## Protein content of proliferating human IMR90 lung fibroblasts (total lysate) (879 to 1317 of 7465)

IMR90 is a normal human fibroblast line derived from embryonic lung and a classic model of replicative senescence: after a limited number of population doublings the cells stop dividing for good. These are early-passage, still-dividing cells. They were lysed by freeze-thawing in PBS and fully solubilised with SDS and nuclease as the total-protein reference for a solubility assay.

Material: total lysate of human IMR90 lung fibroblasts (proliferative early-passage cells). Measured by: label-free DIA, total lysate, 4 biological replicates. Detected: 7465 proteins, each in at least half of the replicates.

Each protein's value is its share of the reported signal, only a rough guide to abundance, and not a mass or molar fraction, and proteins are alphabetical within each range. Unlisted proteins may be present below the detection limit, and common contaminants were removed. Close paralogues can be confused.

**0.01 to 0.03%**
gene	accession	protein
A0A590UK80	A0A590UK80	Lethal(3)malignant brain tumor-like protein 1
AARS1	P49588	Alanine--tRNA ligase, cytoplasmic
ABHD12	Q8N2K0	Lysophosphatidylserine lipase ABHD12
ACAA2	P42765	3-ketoacyl-CoA thiolase, mitochondrial
ACADM	P11310	Medium-chain specific acyl-CoA dehydrogenase, mitochondrial
ACADVL	P49748	Very long-chain specific acyl-CoA dehydrogenase, mitochondrial
ACOT9	Q9Y305	Acyl-coenzyme A thioesterase 9, mitochondrial
ACTR10	Q9NZ32	Actin-related protein 10
ACTR1A	P61163	Alpha-centractin
ACTR3	P61158	Actin-related protein 3
ADAR	P55265	Double-stranded RNA-specific adenosine deaminase
ADRM1	Q16186	Proteasomal ubiquitin receptor ADRM1
AGPAT1	Q99943	1-acyl-sn-glycerol-3-phosphate acyltransferase alpha
AIMP1	Q12904	Aminoacyl tRNA synthase complex-interacting multifunctional protein 1
ALDH2	P05091	Aldehyde dehydrogenase, mitochondrial
ALG11	Q2TAA5	GDP-Man:Man(3)GlcNAc(2)-PP-Dol alpha-1,2-mannosyltransferase
ANP32E	Q9BTT0	Acidic leucine-rich nuclear phosphoprotein 32 family member E
AP1M1	Q9BXS5	AP-1 complex subunit mu-1
APEH	P13798	Acylamino-acid-releasing enzyme
API5	Q9BZZ5	Apoptosis inhibitor 5
APMAP	Q9HDC9	Adipocyte plasma membrane-associated protein
ARF5	P84085	ADP-ribosylation factor 5
ARF6	P62330	ADP-ribosylation factor 6
ARFGAP1	Q8N6T3	ADP-ribosylation factor GTPase-activating protein 1
ARGLU1	Q9NWB6	Arginine and glutamate-rich protein 1
ARHGEF2	Q92974	Rho guanine nucleotide exchange factor 2
ASPH	Q12797	Aspartyl/asparaginyl beta-hydroxylase
ATL3	Q6DD88	Atlastin-3
ATOX1	O00244	Copper transport protein ATOX1
ATP6V0D1	P61421	V-type proton ATPase subunit d 1
ATP6V1A	P38606	V-type proton ATPase catalytic subunit A
ATRAID	Q6UW56	All-trans retinoic acid-induced differentiation factor
ATXN10	Q9UBB4	Ataxin-10
AXL	P30530	Tyrosine-protein kinase receptor UFO
BCAP31	P51572	B-cell receptor-associated protein 31
BLVRA	P53004	Biliverdin reductase A
BRIX1	Q8TDN6	Ribosome biogenesis protein BRX1 homolog
BST1	Q10588	ADP-ribosyl cyclase/cyclic ADP-ribose hydrolase 2
C11orf68	Q9H3H3	UPF0696 protein C11orf68
C8orf33	Q9H7E9	UPF0488 protein C8orf33
CACYBP	Q9HB71	Calcyclin-binding protein
CAD	P27708	Multifunctional protein CAD
CANX	P27824	Calnexin
CAPN1	P07384	Calpain-1 catalytic subunit
CARD16	Q5EG05	Caspase recruitment domain-containing protein 16
CARM1	Q86X55	Histone-arginine methyltransferase CARM1
CBX5	P45973	Chromobox protein homolog 5
CCAR2	Q8N163	Cell cycle and apoptosis regulator protein 2
CCT7	Q99832	T-complex protein 1 subunit eta
CD248	Q9HCU0	Endosialin
CD99	P14209	CD99 antigen
CDIPT	O14735	CDP-diacylglycerol--inositol 3-phosphatidyltransferase
CDK1	P06493	Cyclin-dependent kinase 1
CDKN2C	P42773	Cyclin-dependent kinase 4 inhibitor C
CGGBP1	Q9UFW8	CGG triplet repeat-binding protein 1
CHCHD3	Q9NX63	MICOS complex subunit MIC19
CHIC2	H0Y8H1	Cysteine rich hydrophobic domain 2
CHMP2A	O43633	Charged multivesicular body protein 2a
CISD2	Q8N5K1	CDGSH iron-sulfur domain-containing protein 2
CKB	P12277	Creatine kinase B-type
CLTB	P09497	Clathrin light chain B
CMPK1	P30085	UMP-CMP kinase
CNDP2	Q96KP4	Cytosolic non-specific dipeptidase
CNP	P09543	2',3'-cyclic-nucleotide 3'-phosphodiesterase
COL2A1	P02458	Collagen alpha-1(II) chain
COLGALT1	Q8NBJ5	Procollagen galactosyltransferase 1
COPB1	P53618	Coatomer subunit beta
COPE	O14579	Coatomer subunit epsilon
COPS2	P61201	COP9 signalosome complex subunit 2
COPS4	Q9BT78	COP9 signalosome complex subunit 4
COPS8	Q99627	COP9 signalosome complex subunit 8
COX4I1	P13073	Cytochrome c oxidase subunit 4 isoform 1, mitochondrial
COX6B1	P14854	Cytochrome c oxidase subunit 6B1
COX6C	P09669	Cytochrome c oxidase subunit 6C
COX7B	P24311	Cytochrome c oxidase subunit 7B, mitochondrial
CRK	P46108	Adapter molecule crk
CRKL	P46109	Crk-like protein
CSK	P41240	Tyrosine-protein kinase CSK
CSTF1	Q05048	Cleavage stimulation factor subunit 1
CTBP2	P56545	C-terminal-binding protein 2
CTNNA1	P35221	Catenin alpha-1
CTNNA2	P26232	Catenin alpha-2
CTNNB1	P35222	Catenin beta-1
CTPS1	P17812	CTP synthase 1
CYB5B	O43169	Cytochrome b5 type B
CYP51A1	Q16850	Lanosterol 14-alpha demethylase
DAZAP1	Q96EP5	DAZ-associated protein 1
DBI	P07108	Acyl-CoA-binding protein
DCPS	Q96C86	m7GpppX diphosphatase
DCTN1	Q14203	Dynactin subunit 1
DCTN6	O00399	Dynactin subunit 6
DDX1	Q92499	ATP-dependent RNA helicase DDX1
DDX21	Q9NR30	Nucleolar RNA helicase 2
DDX39A	O00148	ATP-dependent RNA helicase DDX39A
DDX39B	Q13838	Spliceosome RNA helicase DDX39B
DDX6	P26196	Probable ATP-dependent RNA helicase DDX6
DES	P17661	Desmin
DLAT	P10515	Dihydrolipoyllysine-residue acetyltransferase component of pyruvate dehydrogenase complex, mitochondrial
DLD	P09622	Dihydrolipoyl dehydrogenase, mitochondrial
DLST	P36957	Dihydrolipoyllysine-residue succinyltransferase component of 2-oxoglutarate dehydrogenase complex, mitochondrial
DMAC2	Q9NW81	Distal membrane-arm assembly complex protein 2
DNAJA2	O60884	DnaJ homolog subfamily A member 2
DNAJB11	Q9UBS4	DnaJ homolog subfamily B member 11
DNAJC9	Q8WXX5	DnaJ homolog subfamily C member 9
DPM1	O60762	Dolichol-phosphate mannosyltransferase subunit 1
DPP3	Q9NY33	Dipeptidyl peptidase 3
DRG1	Q9Y295	Developmentally-regulated GTP-binding protein 1
DRG2	P55039	Developmentally-regulated GTP-binding protein 2
DYNC1I2	Q13409	Cytoplasmic dynein 1 intermediate chain 2
DYNLT1	P63172	Dynein light chain Tctex-type 1
E5RI56	E5RI56	S-phase kinase-associated protein 1
EDF1	O60869	Endothelial differentiation-related factor 1
EFTUD2	Q15029	116 kDa U5 small nuclear ribonucleoprotein component
EIF3A	Q14152	Eukaryotic translation initiation factor 3 subunit A
EIF3B	P55884	Eukaryotic translation initiation factor 3 subunit B
EIF3H	O15372	Eukaryotic translation initiation factor 3 subunit H
EIF3K	Q9UBQ5	Eukaryotic translation initiation factor 3 subunit K
EIF4E	P06730	Eukaryotic translation initiation factor 4E
EMC7	Q9NPA0	Endoplasmic reticulum membrane protein complex subunit 7
EMILIN1	Q9Y6C2	EMILIN-1
ENO2	P09104	Gamma-enolase
EPHX1	P07099	Epoxide hydrolase 1
ERG28	Q9UKR5	Ergosterol biosynthetic protein 28 homolog
ERGIC1	Q969X5	Endoplasmic reticulum-Golgi intermediate compartment protein 1
ERLIN1	O75477	Erlin-1
ERP29	P30040	Endoplasmic reticulum resident protein 29
ETFA	P13804	Electron transfer flavoprotein subunit alpha, mitochondrial
EXOSC8	Q96B26	Exosome complex component RRP43
EXOSC9	Q06265	Exosome complex component RRP45
FAM114A1	Q8IWE2	Protein NOXP20
FAM136A	Q96C01	Protein FAM136A
FAM3C	Q92520	Protein FAM3C
FAM98A	Q8NCA5	Protein FAM98A
FERMT2	Q96AC1	Fermitin family homolog 2
FGF2	P09038	Fibroblast growth factor 2
FHL1	Q13642	Four and a half LIM domains protein 1
FKBP8	Q14318	Peptidyl-prolyl cis-trans isomerase FKBP8
FLOT1	O75955	Flotillin-1
FLOT2	Q14254	Flotillin-2
FSTL1	Q12841	Follistatin-related protein 1
FUBP1	Q96AE4	Far upstream element-binding protein 1
FZD2	Q14332	Frizzled-2
G3BP1	Q13283	Ras GTPase-activating protein-binding protein 1
GABARAPL2	P60520	Gamma-aminobutyric acid receptor-associated protein-like 2
GALK1	P51570	Galactokinase
GART	P22102	Trifunctional purine biosynthetic protein adenosine-3
GBE1	Q04446	1,4-alpha-glucan-branching enzyme
GDI1	P31150	Rab GDP dissociation inhibitor alpha
GET3	O43681	ATPase GET3
GGH	Q92820	Gamma-glutamyl hydrolase
GHITM	Q9H3K2	Growth hormone-inducible transmembrane protein
GLIPR2	Q9H4G4	Golgi-associated plant pathogenesis-related protein 1
GLRX3	O76003	Glutaredoxin-3
GLS	O94925	Glutaminase kidney isoform, mitochondrial
GMFB	P60983	Glia maturation factor beta
GMPPA	Q96IJ6	Mannose-1-phosphate guanylyltransferase regulatory subunit alpha
GNA11	P29992	Guanine nucleotide-binding protein subunit alpha-11
GNPDA1	P46926	Glucosamine-6-phosphate deaminase 1
GOT1	P17174	Aspartate aminotransferase, cytoplasmic
GPAA1	O43292	GPI-anchor transamidase component GPAA1
GPRC5A	Q8NFJ5	Retinoic acid-induced protein 3
GSTA4	O15217	Glutathione S-transferase A4
H0YHG0	H0YHG0	DnaJ homolog subfamily C member 14
H1-10	Q92522	Histone H1.10
H2AX	P16104	Histone H2AX
HADH	Q16836	Hydroxyacyl-coenzyme A dehydrogenase, mitochondrial
HADHA	P40939	Trifunctional enzyme subunit alpha, mitochondrial
HGS	O14964	Hepatocyte growth factor-regulated tyrosine kinase substrate
HLA-C	P10321	HLA class I histocompatibility antigen, C alpha chain
HMCES	Q96FZ2	Abasic site processing protein HMCES
HMGA1	P17096	High mobility group protein HMG-I/HMG-Y
HMGB2	P26583	High mobility group protein B2
HMGCS1	Q01581	Hydroxymethylglutaryl-CoA synthase, cytoplasmic
HMOX1	P09601	Heme oxygenase 1
HNRNPDL	O14979	Heterogeneous nuclear ribonucleoprotein D-like
HNRNPH2	P55795	Heterogeneous nuclear ribonucleoprotein H2
HNRNPR	O43390	Heterogeneous nuclear ribonucleoprotein R
HP1BP3	Q5SSJ5	Heterochromatin protein 1-binding protein 3
HSD17B4	P51659	Peroxisomal multifunctional enzyme type 2
ICAM1	P05362	Intercellular adhesion molecule 1
IDH3A	P50213	Isocitrate dehydrogenase [NAD] subunit alpha, mitochondrial
IMMT	Q16891	MICOS complex subunit MIC60
IMPDH2	P12268	Inosine-5'-monophosphate dehydrogenase 2
IPO9	Q96P70	Importin-9
IQGAP2	Q13576	Ras GTPase-activating-like protein IQGAP2
IRGQ	Q8WZA9	Immunity-related GTPase family Q protein
ISG15	P05161	Ubiquitin-like protein ISG15
ISOC1	Q96CN7	Isochorismatase domain-containing protein 1
JMJD1C	Q15652	Probable JmjC domain-containing histone demethylation protein 2C
JUN	P05412	Transcription factor Jun
KHSRP	Q92945	Far upstream element-binding protein 2
KPNA3	O00505	Importin subunit alpha-4
KPNA4	O00629	Importin subunit alpha-3
LAMC1	P11047	Laminin subunit gamma-1
LAMP2	P13473	Lysosome-associated membrane glycoprotein 2
LAMTOR5	O43504	Ragulator complex protein LAMTOR5
LAP3	P28838	Cytosol aminopeptidase
LARS1	Q9P2J5	Leucine--tRNA ligase, cytoplasmic
LBR	Q14739	Delta(14)-sterol reductase LBR
LIPA	P38571	Lysosomal acid lipase/cholesteryl ester hydrolase
LMO7	Q8WWI1	LIM domain only protein 7
LOX	P28300	Protein-lysine 6-oxidase
LOXL2	Q9Y4K0	Lysyl oxidase homolog 2
LRP1	Q07954	Prolow-density lipoprotein receptor-related protein 1
LRP10	Q7Z4F1	Low-density lipoprotein receptor-related protein 10
LRRC47	Q8N1G4	Leucine-rich repeat-containing protein 47
LSM1	O15116	U6 snRNA-associated Sm-like protein LSm1
LSM2	Q9Y333	U6 snRNA-associated Sm-like protein LSm2
LSM4	Q9Y4Z0	U6 snRNA-associated Sm-like protein LSm4
LSM8	O95777	U6 snRNA-associated Sm-like protein LSm8
LTA4H	P09960	Leukotriene A-4 hydrolase
LYPLA1	O75608	Acyl-protein thioesterase 1
LYPLA2	O95372	Acyl-protein thioesterase 2
M6PR	P20645	Cation-dependent mannose-6-phosphate receptor
MACROH2A1	O75367	Core histone macro-H2A.1
MAD2L1	Q13257	Mitotic spindle assembly checkpoint protein MAD2A
MAGT1	Q9H0U3	Dolichyl-diphosphooligosaccharide--protein glycosyltransferase subunit MAGT1
MAML2	Q8IZL2	Mastermind-like protein 2
MAP2K1	Q02750	Dual specificity mitogen-activated protein kinase kinase 1
MAP2K2	P36507	Dual specificity mitogen-activated protein kinase kinase 2
MAP4	E7EVA0	Microtubule-associated protein
MAPK14	Q16539	Mitogen-activated protein kinase 14
MAPK3	P27361	Mitogen-activated protein kinase 3
MAT2B	Q9NZL9	Methionine adenosyltransferase 2 subunit beta
MCM3	P25205	DNA replication licensing factor MCM3
MCM4	P33991	DNA replication licensing factor MCM4
ME2	P23368	NAD-dependent malic enzyme, mitochondrial
MGST1	P10620	Microsomal glutathione S-transferase 1
MICA	Q29983	MHC class I polypeptide-related sequence A
MICOS13	Q5XKP0	MICOS complex subunit MIC13
MINPP1	Q9UNW1	Multiple inositol polyphosphate phosphatase 1
MPST	P25325	3-mercaptopyruvate sulfurtransferase
MRPL11	Q9Y3B7	Large ribosomal subunit protein uL11m
MRPL14	Q6P1L8	Large ribosomal subunit protein uL14m
MRPL19	P49406	Large ribosomal subunit protein bL19m
MRPL33	O75394	Large ribosomal subunit protein bL33m
MRPL43	Q8N983	Large ribosomal subunit protein mL43
MRPL48	Q96GC5	Large ribosomal subunit protein mL48
MRPL53	Q96EL3	Large ribosomal subunit protein mL53
MRPL9	Q9BYD2	Large ribosomal subunit protein bL9m
MRPS26	Q9BYN8	Small ribosomal subunit protein mS26
MTAP	Q13126	S-methyl-5'-thioadenosine phosphorylase
MTCH1	Q9NZJ7	Mitochondrial carrier homolog 1
NACC2	Q96BF6	Nucleus accumbens-associated protein 2
NCLN	Q969V3	BOS complex subunit NCLN
NCSTN	Q92542	Nicastrin
NDUFA11	Q86Y39	NADH dehydrogenase [ubiquinone] 1 alpha subcomplex subunit 11
NDUFAF3	Q9BU61	NADH dehydrogenase [ubiquinone] 1 alpha subcomplex assembly factor 3
NDUFB1	O75438	NADH dehydrogenase [ubiquinone] 1 beta subcomplex subunit 1
NDUFB4	O95168	NADH dehydrogenase [ubiquinone] 1 beta subcomplex subunit 4
NDUFB5	O43674	NADH dehydrogenase [ubiquinone] 1 beta subcomplex subunit 5, mitochondrial
NEU1	Q99519	Sialidase-1
NFU1	Q9UMS0	NFU1 iron-sulfur cluster scaffold homolog, mitochondrial
NIP7	Q9Y221	60S ribosome subunit biogenesis protein NIP7 homolog
NIPSNAP1	Q9BPW8	Protein NipSnap homolog 1
NNT	Q13423	NAD(P) transhydrogenase, mitochondrial
NOP10	Q9NPE3	H/ACA ribonucleoprotein complex subunit 3
NRBP1	Q9UHY1	Nuclear receptor-binding protein
NSDHL	Q15738	Sterol-4-alpha-carboxylate 3-dehydrogenase, decarboxylating
NT5C3B	Q969T7	7-methylguanosine phosphate-specific 5'-nucleotidase
NUDT4	Q9NZJ9	Diphosphoinositol polyphosphate phosphohydrolase 2
NUDT5	Q9UKK9	ADP-sugar pyrophosphatase
OLA1	Q9NTK5	Obg-like ATPase 1
OPA3	Q9H6K4	Optic atrophy 3 protein
OXSR1	O95747	Serine/threonine-protein kinase OSR1
PABPC1	A0A7I2YQ88	Polyadenylate-binding protein
PABPC4	Q13310	Polyadenylate-binding protein 4
PAFAH1B1	P43034	Platelet-activating factor acetylhydrolase IB subunit beta
PAPSS2	O95340	Bifunctional 3'-phosphoadenosine 5'-phosphosulfate synthase 2
PARP1	P09874	Poly [ADP-ribose] polymerase 1
PARVA	Q9NVD7	Alpha-parvin
PCMT1	P22061	Protein-L-isoaspartate(D-aspartate) O-methyltransferase
PDCD10	Q9BUL8	Programmed cell death protein 10
PDCD1LG2	Q9BQ51	Programmed cell death 1 ligand 2
PDCD6	O75340	Programmed cell death protein 6
PDGFRB	P09619	Platelet-derived growth factor receptor beta
PDHA1	P08559	Pyruvate dehydrogenase E1 component subunit alpha, somatic form, mitochondrial
PDLIM5	Q96HC4	PDZ and LIM domain protein 5
PELP1	Q8IZL8	Proline-, glutamic acid- and leucine-rich protein 1
PEX11B	O96011	Peroxisomal membrane protein 11B
PFAS	O15067	Phosphoribosylformylglycinamidine synthase
PFDN1	O60925	Prefoldin subunit 1
PFN2	P35080	Profilin-2
PGAM1	P18669	Phosphoglycerate mutase 1
PGLS	O95336	6-phosphogluconolactonase
PHLDA2	Q53GA4	Pleckstrin homology-like domain family A member 2
PICALM	Q13492	Phosphatidylinositol-binding clathrin assembly protein
PIN1	Q13526	Peptidyl-prolyl cis-trans isomerase NIMA-interacting 1
PITRM1	Q5JRX3	Presequence protease, mitochondrial
PLGRKT	Q9HBL7	Plasminogen receptor (KT)
PLOD1	Q02809	Procollagen-lysine,2-oxoglutarate 5-dioxygenase 1
PLSCR3	Q9NRY6	Phospholipid scramblase 3
PMPCA	Q10713	Mitochondrial-processing peptidase subunit alpha
PMPCB	O75439	Mitochondrial-processing peptidase subunit beta
POLDIP2	Q9Y2S7	Polymerase delta-interacting protein 2
POLR1D	P0DPB6	DNA-directed RNA polymerases I and III subunit RPAC2
POLR2F	P61218	DNA-directed RNA polymerases I, II, and III subunit RPABC2
PPA1	Q15181	Inorganic pyrophosphatase
PPME1	Q9Y570	Protein phosphatase methylesterase 1
PPP2R2A	P63151	Serine/threonine-protein phosphatase 2A 55 kDa regulatory subunit B alpha isoform
PPP5C	P53041	Serine/threonine-protein phosphatase 5
PPP6C	O00743	Serine/threonine-protein phosphatase 6 catalytic subunit
PRKAR2A	P13861	cAMP-dependent protein kinase type II-alpha regulatory subunit
PSAP	P07602	Prosaposin
PSMB8	P28062	Proteasome subunit beta type-8
PSMD7	P51665	26S proteasome non-ATPase regulatory subunit 7
PSPC1	Q8WXF1	Paraspeckle component 1
PTGES3	Q15185	Prostaglandin E synthase 3
PTK7	Q13308	Inactive tyrosine-protein kinase 7
PTPA	A0A804CD06	Serine/threonine-protein phosphatase 2A activator
PURA	Q00577	Transcriptional activator protein Pur-alpha
PURB	Q96QR8	Transcriptional regulator protein Pur-beta
QDPR	P09417	Dihydropteridine reductase
QPRT	Q15274	Nicotinate-nucleotide pyrophosphorylase [carboxylating]
RAB32	Q13637	Ras-related protein Rab-32
RAB34	Q9BZG1	Ras-related protein Rab-34
RAB35	Q15286	Ras-related protein Rab-35
RAB3D	O95716	Ras-related protein Rab-3D
RAB5B	P61020	Ras-related protein Rab-5B
RABGGTB	P53611	Geranylgeranyl transferase type-2 subunit beta
RAC1	P63000	Ras-related C3 botulinum toxin substrate 1
RBBP7	Q16576	Histone-binding protein RBBP7
RBM39	Q14498	RNA-binding protein 39
RBM8A	Q9Y5S9	RNA-binding protein 8A
RCN1	Q15293	Reticulocalbin-1
RCN3	Q96D15	Reticulocalbin-3
RDX	P35241	Radixin
RECQL	P46063	ATP-dependent DNA helicase Q1
RETREG3	Q86VR2	Reticulophagy regulator 3
RHOA	P61586	Transforming protein RhoA
RNPEP	Q9H4A4	Aminopeptidase B
RO60	P10155	RNA-binding protein RO60
RP2	O75695	Protein XRP2
RPA3	P35244	Replication protein A 14 kDa subunit
RPP25L	Q8N5L8	Ribonuclease P protein subunit p25-like protein
RPRD1B	Q9NQG5	Regulation of nuclear pre-mRNA domain-containing protein 1B
RRBP1	Q9P2E9	Ribosome-binding protein 1
RRM2	P31350	Ribonucleoside-diphosphate reductase subunit M2
RSU1	Q15404	Ras suppressor protein 1
RWDD4	Q6NW29	RWD domain-containing protein 4
S100A9	P06702	Protein S100-A9
SAE1	Q9UBE0	SUMO-activating enzyme subunit 1
SAP18	O00422	Histone deacetylase complex subunit SAP18
SCAMP4	Q969E2	Secretory carrier-associated membrane protein 4
SDF2L1	Q9HCN8	Stromal cell-derived factor 2-like protein 1
SDHA	P31040	Succinate dehydrogenase [ubiquinone] flavoprotein subunit, mitochondrial
SDHB	P21912	Succinate dehydrogenase [ubiquinone] iron-sulfur subunit, mitochondrial
SEC11A	P67812	Signal peptidase complex catalytic subunit SEC11A
SEC24C	P53992	Protein transport protein Sec24C
SEC62	Q99442	Translocation protein SEC62
SEPTIN11	Q9NVA2	Septin-11
SERPINB6	A0A024QZX5	Serpin B6
SF3A1	Q15459	Splicing factor 3A subunit 1
SF3B5	Q9BWJ5	Splicing factor 3B subunit 5
SHFL	Q9NUL5	Shiftless antiviral inhibitor of ribosomal frameshifting protein
SHPK	Q9UHJ6	Sedoheptulokinase
SLC16A3	O15427	Monocarboxylate transporter 4
SLC25A24	Q6NUK1	Mitochondrial adenyl nucleotide antiporter SLC25A24
SLC2A1	P11166	Solute carrier family 2, facilitated glucose transporter member 1
SLC35E3	Q7Z769	Solute carrier family 35 member E3
SLC39A14	Q15043	Metal cation symporter ZIP14
SLC49A4	Q96SL1	Solute carrier family 49 member 4
SLC7A1	P30825	High affinity cationic amino acid transporter 1
SLIRP	Q9GZT3	SRA stem-loop-interacting RNA-binding protein, mitochondrial
SNTB2	Q13425	Beta-2-syntrophin
SNUPN	O95149	Snurportin-1
SNX2	O60749	Sorting nexin-2
SORD	Q00796	Sorbitol dehydrogenase
SPCS2	Q15005	Signal peptidase complex subunit 2
SPRYD4	Q8WW59	SPRY domain-containing protein 4
SPTBN1	Q01082	Spectrin beta chain, non-erythrocytic 1
SPTLC1	O15269	Serine palmitoyltransferase 1
SRP68	Q9UHB9	Signal recognition particle subunit SRP68
SRP72	O76094	Signal recognition particle subunit SRP72
SSB	P05455	Lupus La protein
SSBP4	Q9BWG4	Single-stranded DNA-binding protein 4
SSU72	Q9NP77	RNA polymerase II subunit A C-terminal domain phosphatase SSU72
ST3GAL6	Q9Y274	Type 2 lactosamine alpha-2,3-sialyltransferase
STAT1	P42224	Signal transducer and activator of transcription 1-alpha/beta
STIP1	P31948	Stress-induced-phosphoprotein 1
STOML2	Q9UJZ1	Stomatin-like protein 2, mitochondrial
STT3A	P46977	Dolichyl-diphosphooligosaccharide--protein glycosyltransferase subunit STT3A
STX12	Q86Y82	Syntaxin-12
SUCLG1	P53597	Succinate--CoA ligase [ADP/GDP-forming] subunit alpha, mitochondrial
SUCLG2	Q96I99	Succinate--CoA ligase [GDP-forming] subunit beta, mitochondrial
SUMO3	P55854	Small ubiquitin-related modifier 3
TBCA	O75347	Tubulin-specific chaperone A
TCIRG1	Q13488	V-type proton ATPase 116 kDa subunit a 3
THOP1	P52888	Thimet oligopeptidase
TIAL1	Q01085	Nucleolysin TIAR
TIPRL	O75663	TIP41-like protein
TM9SF4	Q92544	Transmembrane 9 superfamily member 4
TMBIM6	P55061	Bax inhibitor 1
TMED3	Q9Y3Q3	Transmembrane emp24 domain-containing protein 3
TMEM127	O75204	Transmembrane protein 127
TMEM14C	Q9P0S9	Transmembrane protein 14C
TMEM179B	Q7Z7N9	Transmembrane protein 179B
TMEM181	Q9P2C4	Transmembrane protein 181
TMEM214	Q6NUQ4	Transmembrane protein 214
TMEM47	Q9BQJ4	Transmembrane protein 47
TMEM59	Q9BXS4	Transmembrane protein 59
TMEM97	Q5BJF2	Sigma intracellular receptor 2
TMPO	P42166	Lamina-associated polypeptide 2, isoform alpha
TMX1	Q9H3N1	Thioredoxin-related transmembrane protein 1
TMX3	Q96JJ7	Protein disulfide-isomerase TMX3
TOLLIP	Q9H0E2	Toll-interacting protein
TOMM40	O96008	Mitochondrial import receptor subunit TOM40 homolog
TRA2A	Q13595	Transformer-2 protein homolog alpha
TRAP1	Q12931	Heat shock protein 75 kDa, mitochondrial
TRAPPC3	O43617	Trafficking protein particle complex subunit 3
TRIP6	Q15654	Thyroid receptor-interacting protein 6
TSSC4	Q9Y5U2	U5 small nuclear ribonucleoprotein TSSC4
TTYH3	Q9C0H2	Protein tweety homolog 3
TUBA4A	P68366	Tubulin alpha-4A chain
TWF1	Q12792	Twinfilin-1
TXNL1	O43396	Thioredoxin-like protein 1
TYMS	P04818	Thymidylate synthase
U2AF2	P26368	Splicing factor U2AF 65 kDa subunit
UAP1	Q16222	UDP-N-acetylhexosamine pyrophosphorylase
UFC1	Q9Y3C8	Ubiquitin-fold modifier-conjugating enzyme 1
UGGT1	Q9NYU2	UDP-glucose:glycoprotein glucosyltransferase 1
UGP2	Q16851	UTP--glucose-1-phosphate uridylyltransferase
UQCRC1	P31930	Cytochrome b-c1 complex subunit 1, mitochondrial
UROD	P06132	Uroporphyrinogen decarboxylase
USP14	P54578	Ubiquitin carboxyl-terminal hydrolase 14
VAPA	Q9P0L0	Vesicle-associated membrane protein-associated protein A
VASN	Q6EMK4	Vasorin
VPS26A	O75436	Vacuolar protein sorting-associated protein 26A
WARS1	P23381	Tryptophan--tRNA ligase, cytoplasmic
WBP2	Q969T9	WW domain-binding protein 2
WDR82	Q6UXN9	WD repeat-containing protein 82
YIF1B	Q5BJH7	Protein YIF1B
YIPF3	Q9GZM5	Protein YIPF3
YWHAH	Q04917	14-3-3 protein eta
YWHAQ	P27348	14-3-3 protein theta
ZFAND2B	Q8WV99	AN1-type zinc finger protein 2B
ZNF207	O43670	BUB3-interacting and GLEBS motif-containing protein ZNF207
ZNRD2	O60232	Protein ZNRD2
ZYX	Q15942	Zyxin